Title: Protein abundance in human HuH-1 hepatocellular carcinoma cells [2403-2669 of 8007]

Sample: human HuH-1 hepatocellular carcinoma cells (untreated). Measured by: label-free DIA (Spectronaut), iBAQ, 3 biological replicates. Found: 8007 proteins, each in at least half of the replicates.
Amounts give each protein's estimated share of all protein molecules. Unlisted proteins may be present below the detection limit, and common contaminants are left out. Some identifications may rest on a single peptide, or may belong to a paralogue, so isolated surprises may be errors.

rank	gene	description	amount (ppm)
2403	PTPN11	Tyrosine-protein phosphatase non-receptor type 11	26
2404	SYNJ2BP	Synaptojanin-2-binding protein	26
2405	MRPL3	Large ribosomal subunit protein uL3m	26
2406	NUBP2	Cytosolic Fe-S cluster assembly factor NUBP2	26
2407	CFAP20	Cilia- and flagella-associated protein 20	26
2408	NUP155	Nuclear pore complex protein Nup155	26
2409	LSM12	Protein LSM12	26
2410	ELP3	Elongator complex protein 3	26
2411	KIAA1143	Uncharacterized protein KIAA1143	26
2412	ATL2	Atlastin-2	26
2413	POLR2G	DNA-directed RNA polymerase II subunit RPB7	26
2414	SMARCA1	SWI/SNF-related matrix-associated actin-dependent regulator of chromatin subfamily A member 1	26
2415	CHMP3	Charged multivesicular body protein 3	26
2416	PRMT3	Protein arginine N-methyltransferase 3	26
2417	DUSP12	Dual specificity protein phosphatase 12	26
2418	HSD17B2	17-beta-hydroxysteroid dehydrogenase type 2	26
2419	METTL3	N(6)-adenosine-methyltransferase catalytic subunit METTL3	26
2420	DNTTIP2	Deoxynucleotidyltransferase terminal-interacting protein 2	26
2421	TPX2	Targeting protein for Xklp2	26
2422	POP7	Ribonuclease P protein subunit p20	26
2423	DIS3	Exosome complex exonuclease RRP44	26
2424	RDH13	Retinol dehydrogenase 13	26
2425	PPIG	Peptidyl-prolyl cis-trans isomerase G	26
2426	OPLAH	5-oxoprolinase	26
2427	TRNT1	CCA tRNA nucleotidyltransferase 1, mitochondrial	26
2428	TSG101	Tumor susceptibility gene 101 protein	26
2429	HMGN5	High mobility group nucleosome-binding domain-containing protein 5	25
2430	RIOX2	Ribosomal oxygenase 2	25
2431	MPZL1	Myelin protein zero-like protein 1	25
2432	EIF2B5	Translation initiation factor eIF2B subunit epsilon	25
2433	KLC2	Kinesin light chain 2	25
2434	CEBPZ	CCAAT/enhancer-binding protein zeta	25
2435	SELENOI	Ethanolaminephosphotransferase 1	25
2436	BCAS1	Breast carcinoma-amplified sequence 1	25
2437	KPNA3	Importin subunit alpha-4	25
2438	SNF8	Vacuolar-sorting protein SNF8	25
2439	TEX264	Testis-expressed protein 264	25
2440	POLR1E	DNA-directed RNA polymerase I subunit RPA49	25
2441	HAPLN1	Hyaluronan and proteoglycan link protein 1	25
2442	CIAO2A	Cytosolic iron-sulfur assembly component 2A	25
2443	PRKACA	cAMP-dependent protein kinase catalytic subunit alpha	25
2444	ATP6AP1	V-type proton ATPase subunit S1	25
2445	EMC3	ER membrane protein complex subunit 3	25
2446	VPS4A	Vacuolar protein sorting-associated protein 4A	25
2447	NCK1	SH2/SH3 adapter protein NCK1	25
2448	SLC16A1	Monocarboxylate transporter 1	25
2449	ABRAXAS2	BRISC complex subunit Abraxas 2	25
2450	ATPAF1	ATP synthase mitochondrial F1 complex assembly factor 1	25
2451	PPP5C	Serine/threonine-protein phosphatase 5	25
2452	GFUS	GDP-L-fucose synthase	25
2453	MAN1A1	Mannosyl-oligosaccharide 1,2-alpha-mannosidase IA	25
2454	C8orf82	UPF0598 protein C8orf82	25
2455	SEH1L	Nucleoporin SEH1	25
2456	NOC4L	Nucleolar complex protein 4 homolog	25
2457	RAB27A	Ras-related protein Rab-27A	25
2458	CUTC	Copper homeostasis protein cutC homolog	25
2459	PTBP3	Polypyrimidine tract-binding protein 3	25
2460	PURB	Transcriptional regulator protein Pur-beta	25
2461	NUBP1	Cytosolic Fe-S cluster assembly factor NUBP1	25
2462	ALDH6A1	Methylmalonate-semialdehyde/malonate-semialdehyde dehydrogenase [acylating], mitochondrial	25
2463	URI1	Unconventional prefoldin RPB5 interactor 1	25
2464	CDK5RAP3	CDK5 regulatory subunit-associated protein 3	25
2465	S100A16	Protein S100-A16	25
2466	ELP1	Elongator complex protein 1	25
2467	TMA16	Translation machinery-associated protein 16	25
2468	VAMP2	Vesicle-associated membrane protein 2	25
2469	SEC24B	Protein transport protein Sec24B	25
2470	EXOSC7	Exosome complex component RRP42	25
2471	C1D	Nuclear nucleic acid-binding protein C1D	25
2472	CHID1	Chitinase domain-containing protein 1	25
2473	PRKAA1	5'-AMP-activated protein kinase catalytic subunit alpha-1	25
2474	CA12	Carbonic anhydrase 12	25
2475	RPAP3	RNA polymerase II-associated protein 3	25
2476	TAPBP	Tapasin	25
2477	NMI	N-myc-interactor	25
2478	RPIA	Ribose-5-phosphate isomerase	25
2479	SH3GLB1	Endophilin-B1	24
2480	DCTD	Deoxycytidylate deaminase	24
2481	PDHX	Pyruvate dehydrogenase protein X component, mitochondrial	24
2482	MYADM	Myeloid-associated differentiation marker	24
2483	HAX1	HCLS1-associated protein X-1	24
2484	LAMP1	Lysosome-associated membrane glycoprotein 1	24
2485	SRPK1	SRSF protein kinase 1	24
2486	CRTAP	Cartilage-associated protein	24
2487	NDUFS4	NADH dehydrogenase [ubiquinone] iron-sulfur protein 4, mitochondrial	24
2488	GOLGA7	Golgin subfamily A member 7	24
2489	ACOT9	Acyl-coenzyme A thioesterase 9, mitochondrial	24
2490	ECI2	Enoyl-CoA delta isomerase 2	24
2491	CMAS	N-acylneuraminate cytidylyltransferase	24
2492	PDZD11	PDZ domain-containing protein 11	24
2493	NSUN5	28S rRNA (cytosine-C(5))-methyltransferase	24
2494	DLG1	Disks large homolog 1	24
2495	RNF213	E3 ubiquitin-protein ligase RNF213	24
2496	CSNK1D	Casein kinase I isoform delta	24
2497	KPNA6	Importin subunit alpha-7	24
2498	RRP1	Ribosomal RNA processing protein 1 homolog A	24
2499	GEMIN8	Gem-associated protein 8	24
2500	BROX	BRO1 domain-containing protein BROX	24
2501	ALDH5A1	Succinate-semialdehyde dehydrogenase, mitochondrial	24
2502	CIAO1	Probable cytosolic iron-sulfur protein assembly protein CIAO1	24
2503	AHNAK2	Protein AHNAK2	24
2504	CRIPT	Cysteine-rich PDZ-binding protein	24
2505	SURF1	Surfeit locus protein 1	24
2506	SDC4	Syndecan-4	24
2507	SIRT6	NAD-dependent protein deacylase sirtuin-6	24
2508	ATP6V0A1	V-type proton ATPase 116 kDa subunit a 1	24
2509	LRRC57	Leucine-rich repeat-containing protein 57	24
2510	ERAL1	GTPase Era, mitochondrial	24
2511	SMAD2	Mothers against decapentaplegic homolog 2	24
2512	CYRIB	CYFIP-related Rac1 interactor B	24
2513	SEC16A	Protein transport protein Sec16A	24
2514	DCUN1D1	DCN1-like protein 1	24
2515	TXNRD2	Thioredoxin reductase 2, mitochondrial	24
2516	RAB5B	Ras-related protein Rab-5B	24
2517	FLAD1	FAD synthase	24
2518	IRF2BP2	Interferon regulatory factor 2-binding protein 2	24
2519	SMARCE1	SWI/SNF-related matrix-associated actin-dependent regulator of chromatin subfamily E member 1	24
2520	NOP9	Nucleolar protein 9	24
2521	CASP3	Caspase-3	24
2522	L2HGDH	L-2-hydroxyglutarate dehydrogenase, mitochondrial	24
2523	EMC4	ER membrane protein complex subunit 4	24
2524	NOC3L	Nucleolar complex protein 3 homolog	24
2525	HSD17B11	Estradiol 17-beta-dehydrogenase 11	24
2526	FLOT2	Flotillin-2	23
2527	HCCS	Holocytochrome c-type synthase	23
2528	MRPL2	Large ribosomal subunit protein uL2m	23
2529	DHRS11	Dehydrogenase/reductase SDR family member 11	23
2530	ABT1	Activator of basal transcription 1	23
2531	GLB1	Beta-galactosidase	23
2532	IMPA2	Inositol monophosphatase 2	23
2533	CCDC12	Coiled-coil domain-containing protein 12	23
2534	TMEM167A	Protein kish-A	23
2535	TAF9	Transcription initiation factor TFIID subunit 9	23
2536	ERLIN1	Erlin-1	23
2537	CYP4F11	Cytochrome P450 4F11	23
2538	ALAD	Delta-aminolevulinic acid dehydratase	23
2539	PCYT1B	Choline-phosphate cytidylyltransferase B	23
2540	NUP133	Nuclear pore complex protein Nup133	23
2541	PPWD1	Peptidylprolyl isomerase domain and WD repeat-containing protein 1	23
2542	EPDR1	Mammalian ependymin-related protein 1	23
2543	PPIL3	Peptidyl-prolyl cis-trans isomerase-like 3	23
2544	UBE2R2	Ubiquitin-conjugating enzyme E2 R2	23
2545	AP3D1	AP-3 complex subunit delta-1	23
2546	GSTM1	Glutathione S-transferase Mu 1	23
2547	NUDCD2	NudC domain-containing protein 2	23
2548	TSPO	Translocator protein	23
2549	MRGBP	MRG/MORF4L-binding protein	23
2550	CDCA3	Cell division cycle-associated protein 3	23
2551	OSBPL9	Oxysterol-binding protein-related protein 9	23
2552	RO60	RNA-binding protein RO60	23
2553	EMC6	ER membrane protein complex subunit 6	23
2554	TP53RK	EKC/KEOPS complex subunit TP53RK	23
2555	GEMIN5	Gem-associated protein 5	23
2556	XRCC1	DNA repair protein XRCC1	23
2557	MAP1LC3A	Microtubule-associated protein 1 light chain 3 alpha	23
2558	THUMPD3	tRNA (guanine(6)-N(2))-methyltransferase THUMP3	23
2559	UBAP2	Ubiquitin-associated protein 2	23
2560	UAP1L1	UDP-N-acetylhexosamine pyrophosphorylase-like protein 1	23
2561	NRAS	GTPase NRas	23
2562	SLC30A5	Proton-coupled zinc antiporter SLC30A5	23
2563	CDC27	Cell division cycle protein 27 homolog	23
2564	ILVBL	2-hydroxyacyl-CoA lyase 2	23
2565	RBM34	RNA-binding protein 34	23
2566	PDS5A	Sister chromatid cohesion protein PDS5 homolog A	23
2567	GPATCH4	G patch domain-containing protein 4	23
2568	CASP8	Caspase-8	23
2569	SWAP70	Switch-associated protein 70	23
2570	AQR	RNA helicase aquarius	23
2571	MEAF6	Chromatin modification-related protein MEAF6	23
2572	OTUD6B	Deubiquitinase OTUD6B	23
2573	CRADD	Death domain-containing protein CRADD	22
2574	DYNLRB1	Dynein light chain roadblock-type 1	22
2575	HLA-B	HLA class I histocompatibility antigen, B alpha chain	22
2576	POLR2A	DNA-directed RNA polymerase II subunit RPB1	22
2577	KLC4	Kinesin light chain 4	22
2578	SDF2L1	Stromal cell-derived factor 2-like protein 1	22
2579	HDAC2	Histone deacetylase 2	22
2580	TBCC	Tubulin-specific chaperone C	22
2581	PIAS4	E3 SUMO-protein ligase PIAS4	22
2582	CNOT9	CCR4-NOT transcription complex subunit 9	22
2583	YME1L1	ATP-dependent zinc metalloprotease YME1L1	22
2584	RNASEH2C	Ribonuclease H2 subunit C	22
2585	FN3KRP	Ketosamine-3-kinase	22
2586	ESYT2	Extended synaptotagmin-2	22
2587	KIF2A	Kinesin-like protein KIF2A	22
2588	SPP1	Osteopontin	22
2589	NDUFB7	NADH dehydrogenase [ubiquinone] 1 beta subcomplex subunit 7	22
2590	KDM1A	Lysine-specific histone demethylase 1A	22
2591	MRPS5	Small ribosomal subunit protein uS5m	22
2592	SREK1	Splicing regulatory glutamine/lysine-rich protein 1	22
2593	DDX10	Probable ATP-dependent RNA helicase DDX10	22
2594	TMEM214	Transmembrane protein 214	22
2595	USP8	Ubiquitin carboxyl-terminal hydrolase 8	22
2596	MGAT2	Alpha-1,6-mannosyl-glycoprotein 2-beta-N-acetylglucosaminyltransferase	22
2597	ANPEP	Aminopeptidase N	22
2598	LSM1	U6 snRNA-associated Sm-like protein LSm1	22
2599	SNTB1	Beta-1-syntrophin	22
2600	GAA	Lysosomal alpha-glucosidase	22
2601	OTC	Ornithine transcarbamylase, mitochondrial	22
2602	RABL3	Rab-like protein 3	22
2603	UTP25	U3 small nucleolar RNA-associated protein 25 homolog	22
2604	NELFA	Negative elongation factor A	22
2605	NUP85	Nuclear pore complex protein Nup85	22
2606	NCAPD2	Condensin complex subunit 1	22
2607	NME7	Nucleoside diphosphate kinase homolog 7	22
2608	WDR55	WD repeat-containing protein 55	22
2609	QTRT1	Queuine tRNA-ribosyltransferase catalytic subunit 1	22
2610	MORF4L1	Mortality factor 4-like protein 1	22
2611	PELO	Protein pelota homolog	22
2612	YJU2	Splicing factor YJU2	22
2613	FAM91A1	Protein FAM91A1	22
2614	KTI12	Protein KTI12 homolog	22
2615	GTF2F1	General transcription factor IIF subunit 1	22
2616	ACTR6	Actin-related protein 6	22
2617	PRPF38A	Pre-mRNA-splicing factor 38A	22
2618	HDDC2	5'-deoxynucleotidase HDDC2	22
2619	CUL4B	Cullin-4B	22
2620	YARS2	Tyrosine--tRNA ligase, mitochondrial	22
2621	RWDD4	RWD domain-containing protein 4	22
2622	PCYT1A	Choline-phosphate cytidylyltransferase A	22
2623	ASPSCR1	Tether containing UBX domain for GLUT4	22
2624	SNX4	Sorting nexin-4	22
2625	BID	BH3-interacting domain death agonist	22
2626	ZPR1	Zinc finger protein ZPR1	22
2627	FADD	FAS-associated death domain protein	22
2628	GATAD2B	Transcriptional repressor p66-beta	22
2629	XAB2	Pre-mRNA-splicing factor SYF1	22
2630	C15orf40	UPF0235 protein C15orf40	22
2631	PLRG1	Pleiotropic regulator 1	22
2632	SHARPIN	Sharpin	22
2633	SNTB2	Beta-2-syntrophin	22
2634	UBE3A	Ubiquitin-protein ligase E3A	22
2635	ABHD17B	Alpha/beta hydrolase domain-containing protein 17B	22
2636	GCSH	Glycine cleavage system H protein, mitochondrial	22
2637	EXOC3	Exocyst complex component 3	22
2638	NOL9	Polynucleotide 5'-hydroxyl-kinase NOL9	22
2639	SPAG7	Sperm-associated antigen 7	22
2640	BUD23	18S rRNA (guanine-N(7))-methyltransferase	22
2641	GTF2B	Transcription initiation factor IIB	22
2642	ZNF593	Zinc finger protein 593	22
2643	MPHOSPH10	U3 small nucleolar ribonucleoprotein protein MPP10	21
2644	SHC1	SHC-transforming protein 1	21
2645	PPIL4	Peptidyl-prolyl cis-trans isomerase-like 4	21
2646	XYLB	Xylulose kinase	21
2647	LAMTOR2	Ragulator complex protein LAMTOR2	21
2648	PYCR3	Pyrroline-5-carboxylate reductase 3	21
2649	RRP8	Ribosomal RNA-processing protein 8	21
2650	BCKDHA	2-oxoisovalerate dehydrogenase subunit alpha, mitochondrial	21
2651	RAD18	E3 ubiquitin-protein ligase RAD18	21
2652	TMBIM6	Bax inhibitor 1	21
2653	DYNLL2	Dynein light chain 2, cytoplasmic	21
2654	EPS15L1	Epidermal growth factor receptor substrate 15-like 1	21
2655	Q6ZSR9	Uncharacterized protein FLJ45252	21
2656	SNX27	Sorting nexin-27	21
2657	VAMP8	Vesicle-associated membrane protein 8	21
2658	AMPD2	AMP deaminase 2	21
2659	BAZ1B	Tyrosine-protein kinase BAZ1B	21
2660	ORC4	Origin recognition complex subunit 4	21
2661	CDK11B	Cyclin-dependent kinase 11B	21
2662	TUSC2	Tumor suppressor candidate 2	21
2663	UBE2O	(E3-independent) E2 ubiquitin-conjugating enzyme	21
2664	OAS3	2'-5'-oligoadenylate synthase 3	21
2665	GUK1	Guanylate kinase	21
2666	ZC3HAV1L	Zinc finger CCCH-type antiviral protein 1-like	21
2667	SEC24D	Protein transport protein Sec24D	21
2668	NEU1	Sialidase-1	21
2669	HNMT	Histamine N-methyltransferase	21